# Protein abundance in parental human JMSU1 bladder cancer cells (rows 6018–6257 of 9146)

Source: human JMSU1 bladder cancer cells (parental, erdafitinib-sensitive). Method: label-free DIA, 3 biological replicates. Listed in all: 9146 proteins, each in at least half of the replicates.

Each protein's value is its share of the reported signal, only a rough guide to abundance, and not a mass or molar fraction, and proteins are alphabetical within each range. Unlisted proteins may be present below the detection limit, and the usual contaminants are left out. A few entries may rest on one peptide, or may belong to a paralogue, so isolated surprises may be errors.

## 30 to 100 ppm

| Symbol | Accession |
| --- | --- |
| AARSD1 | Q9BTE6 |
| ABL2 | P42684 |
| ACTR1B | P42025 |
| ADCY3 | O60266 |
| AEBP2 | Q6ZN18 |
| AFF1 | P51825 |
| AGPAT2 | O15120 |
| AGTR1 | P30556 |
| AMDHD2 | Q9Y303 |
| AP1G2 | O75843 |
| AP5S1 | Q9NUS5 |
| APOBEC3C | Q9NRW3 |
| APOL2 | Q9BQE5 |
| APOO | Q9BUR5 |
| ARIH1 | Q9Y4X5 |
| ARL6IP6 | Q8N6S5 |
| ARPP19 | P56211 |
| ATF2 | P15336 |
| BAG1 | Q99933 |
| BECN1 | Q14457 |
| BLMH | Q13867 |
| BRIP1 | Q9BX63 |
| BTN3A3 | O00478 |
| BUB1 | O43683 |
| CADPS2 | Q86UW7 |
| CASP7 | P55210 |
| CBR4 | Q8N4T8 |
| CCNK | O75909 |
| CCNL2 | Q96S94 |
| CCSER2 | Q9H7U1 |
| CDIN1 | Q9Y2V0 |
| CDK16 | Q00536 |
| CEP57 | Q86XR8 |
| CEP63 | Q96MT8 |
| CFAP36 | Q96G28 |
| CLDN23 | Q96B33 |
| CLYBL | Q8N0X4 |
| CNKSR2 | Q8WXI2 |
| COL6A1 | P12109 |
| COL8A1 | P27658 |
| COX19 | Q49B96 |
| CRELD1 | Q96HD1 |
| CROT | Q9UKG9 |
| CWC25 | Q9NXE8 |
| CYBC1 | Q9BQA9 |
| DCTN6 | O00399 |
| DDIT4 | Q9NX09 |
| DEPDC1 | Q5TB30 |
| DLG3 | Q92796 |
| DNAJB14 | Q8TBM8 |
| DNPH1 | O43598 |
| DOLPP1 | Q86YN1 |
| DONSON | Q9NYP3 |
| DPH7 | Q9BTV6 |
| DPM3 | Q9P2X0 |
| DTNB | O60941 |
| DTNBP1 | Q96EV8 |
| E4F1 | Q66K89 |
| ECD | O95905 |
| ELF2 | Q15723 |
| ELOVL5 | Q9NYP7 |
| ERP44 | Q9BS26 |
| ESRRA | P11474 |
| F8A1 | P23610 |
| FAM168A | Q92567 |
| FAM169A | Q9Y6X4 |
| FBXO46 | Q6PJ61 |
| FGD6 | Q6ZV73 |
| FKBP15 | Q5T1M5 |
| FKRP | Q9H9S5 |
| FMN1 | Q68DA7 |
| FOXO3B | A0A2Z4LIS9 |
| FOXRED2 | Q8IWF2 |
| FRS2 | Q8WU20 |
| GABPA | Q06546 |
| GALT | P07902 |
| GAN | Q9H2C0 |
| GINS2 | Q9Y248 |
| GLRX5 | Q86SX6 |
| GM2A | P17900 |
| GNB1L | Q9BYB4 |
| GRAMD1B | Q3KR37 |
| GTPBP2 | Q9BX10 |
| HAAO | P46952 |
| HACE1 | Q8IYU2 |
| HAUS2 | Q9NVX0 |
| HMBS | P08397 |
| HPS4 | Q9NQG7 |
| HROB | Q8N3J3 |
| ICE2 | Q659A1 |
| IFNAR2 | P48551 |
| IGFBP1 | P08833 |
| INTS12 | Q96CB8 |
| INTS2 | Q9H0H0 |
| IRF2 | P14316 |
| IRF7 | Q92985 |
| KDM5C | P41229 |
| KIAA0930 | Q6ICG6 |
| KIAA1217 | Q5T5P2 |
| KIAA2013 | Q8IYS2 |
| KLF16 | Q9BXK1 |
| KLF5 | Q13887 |
| KRCC1 | Q9NPI7 |
| LGALS3 | P17931 |
| LIFR | P42702 |
| LLGL2 | Q6P1M3 |
| LSM14A | Q8ND56 |
| MACROD1 | Q9BQ69 |
| MAD2L1 | Q13257 |
| MAGEA9 | P43362 |
| MALT1 | Q9UDY8 |
| MARCKSL1 | P49006 |
| MAT2B | Q9NZL9 |
| MBTPS2 | O43462 |
| MCUB | Q9NWR8 |
| MED26 | O95402 |
| MED27 | Q6P2C8 |
| MERTK | Q12866 |
| MEX3C | Q5U5Q3 |
| MGLL | Q99685 |
| MICU1 | Q9BPX6 |
| MINDY1 | Q8N5J2 |
| MKRN1 | Q9UHC7 |
| MMACHC | Q9Y4U1 |
| MRPL48 | Q96GC5 |
| MTG2 | Q9H4K7 |
| MTM1 | Q13496 |
| MTMR2 | Q13614 |
| MTRR | Q9UBK8 |
| MVB12A | Q96EY5 |
| MYBL1 | P10243 |
| MYBL2 | P10244 |
| NABP1 | Q96AH0 |
| NACC1 | Q96RE7 |
| NANP | Q8TBE9 |
| NCALD | P61601 |
| NDUFB1 | O75438 |
| NFKBIL1 | Q9UBC1 |
| NISCH | Q9Y2I1 |
| NME2P1 | O60361 |
| NMT2 | O60551 |
| NSL1 | Q96IY1 |
| NUBPL | Q8TB37 |
| NUDT12 | Q9BQG2 |
| NXN | Q6DKJ4 |
| ORC3 | Q9UBD5 |
| OXR1 | Q8N573 |
| P3H3 | Q8IVL6 |
| PALB2 | Q86YC2 |
| PAN3 | Q58A45 |
| PAQR3 | Q6TCH7 |
| PAWR | Q96IZ0 |
| PCBD2 | Q9H0N5 |
| PDZD11 | Q5EBL8 |
| PHACTR2 | O75167 |
| PICK1 | Q9NRD5 |
| PJA1 | Q8NG27 |
| PLD2 | O14939 |
| PLEKHA2 | Q9HB19 |
| PLEKHO2 | Q8TD55 |
| PNKD | Q8N490 |
| POFUT2 | Q9Y2G5 |
| PON2 | Q15165 |
| PPM1F | P49593 |
| PSME3IP1 | Q9GZU8 |
| PXMP4 | Q9Y6I8 |
| RAB6C | Q9H0N0 |
| RAD51B | O15315 |
| RAD52 | P43351 |
| RBMS1 | P29558 |
| RNF41 | Q9H4P4 |
| RREB1 | Q92766 |
| RRN3 | Q9NYV6 |
| SCRN2 | Q96FV2 |
| SDCBP | O00560 |
| SEC14L1 | Q92503 |
| SETD5 | Q9C0A6 |
| SF1 | Q15637 |
| SIL1 | Q9H173 |
| SIX4 | Q9UIU6 |
| SIX5 | Q8N196 |
| SLC17A5 | Q9NRA2 |
| SMAD2 | Q15796 |
| SMCR8 | Q8TEV9 |
| SMIM7 | Q9BQ49 |
| SNRK | Q9NRH2 |
| SNRNP27 | Q8WVK2 |
| SPINDOC | Q9BUA3 |
| SS18L2 | Q9UHA2 |
| STAT5A | P42229 |
| SUMO3 | P55854 |
| TBC1D22B | Q9NU19 |
| TCEA3 | O75764 |
| TECPR1 | Q7Z6L1 |
| TEPSIN | Q96N21 |
| TFDP1 | Q14186 |
| TFE3 | P19532 |
| TGFBR1 | P36897 |
| THYN1 | Q9P016 |
| TIGD2 | Q4W5G0 |
| TINF2 | Q9BSI4 |
| TJP2 | Q9UDY2 |
| TMCC1 | O94876 |
| TMEM161A | Q9NX61 |
| TMEM268 | Q5VZI3 |
| TMEM63B | Q5T3F8 |
| TNFRSF8 | P28908 |
| TNKS | O95271 |
| TOX4 | O94842 |
| TRAF1 | Q13077 |
| TRHDE | Q9UKU6 |
| TRPT1 | Q86TN4 |
| TTC12 | Q9H892 |
| TTC14 | Q96N46 |
| TTF1 | Q15361 |
| TUT7 | Q5VYS8 |
| TYMP | P19971 |
| UFM1 | P61960 |
| UGCG | Q16739 |
| UQCC6 | Q69YU5 |
| USB1 | Q9BQ65 |
| USP33 | Q8TEY7 |
| VAV2 | P52735 |
| VPS16 | Q9H269 |
| WDR73 | Q6P4I2 |
| WRNIP1 | Q96S55 |
| YEATS2 | Q9ULM3 |
| YJU2 | Q9BW85 |
| YOD1 | Q5VVQ6 |
| YPEL5 | P62699 |
| YRDC | Q86U90 |
| ZDHHC3 | Q9NYG2 |
| ZDHHC6 | Q9H6R6 |
| ZFTRAF1 | P0DTL6 |
| ZMYND11 | Q15326 |
| ZNF331 | Q9NQX6 |
| ZNF627 | Q7L945 |
| ZNF740 | Q8NDX6 |
| ZNF768 | Q9H5H4 |
| ZNF892 | A0A087WUV0 |